# CBR3 – Uncharacterized protein, Cavia porcellus

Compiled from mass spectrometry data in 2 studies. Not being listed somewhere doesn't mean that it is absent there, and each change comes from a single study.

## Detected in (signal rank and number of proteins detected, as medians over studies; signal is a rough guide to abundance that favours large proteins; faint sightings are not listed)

• cochlea | no. 460 of 1300 (1 study)
• sclera | no. 1900 of 6100 (1 study)
• choroid | no. 3900 of 6700 (1 study)